# Golgin-245 (Golgin245) in Drosophila melanogaster [Q9W1R3]

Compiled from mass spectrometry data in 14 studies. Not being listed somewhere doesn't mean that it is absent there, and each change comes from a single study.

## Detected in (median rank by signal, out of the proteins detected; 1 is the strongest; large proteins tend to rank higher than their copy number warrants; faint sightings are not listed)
• S2R+ cells  #590 of 4200 (1 study)
• midgut  #760 of 2400 (1 study)
• prepupa  #1800 of 6900 (1 study)
• testis  #1700 of 5700 (1 study)
• larva  #1900 of 5100 (2 studies, 1600 to 2100)
• head  #2000 of 5300 (3 studies, 890 to 2100)

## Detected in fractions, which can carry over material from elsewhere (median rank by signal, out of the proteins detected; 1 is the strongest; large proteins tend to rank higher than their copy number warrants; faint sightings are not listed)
• S2 cells, lipid droplets  #650 of 4100 (1 study)

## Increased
• POLγ exonuclease-deficient mtDNA mutator vs tamas wild-type control — fat body of third instar Drosophila melanogaster larvae — 1.6x (n=4)
• P. entomophila infection (6 h) vs uninfected — dissected guts of adult male Drosophila melanogaster — 1.8x (n=5)
• P. entomophila infection (16 h) vs uninfected — dissected guts of adult male Drosophila melanogaster — 1.8x (n=5)
• P. entomophila infection (16 h) vs uninfected — dissected guts of adult female Drosophila melanogaster — 1.9x (n=5)
• salm knockdown vs wild type — indirect flight muscles of adult Drosophila melanogaster — 2.3x (n=2)

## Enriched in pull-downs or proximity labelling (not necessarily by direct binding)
• anti-BRP immunoprecipitation vs IgG control — immunoprecipitates from synaptosome preparations of adult Drosophila melanogaster heads — 10x (n=4)
• active TurboID-Rab2 Q65L vs inactive TurboID-Rab2 S20N — streptavidin pull-downs of biotinylated proteins from flies with pan-neuronal expression of TurboID-Rab2 — 38x (n=4)
• MIM-Emerald pull-down vs yw control pull-down — anti-GFP pull-downs from salivary glands of third instar Drosophila melanogaster larvae — 3.6x (n=4)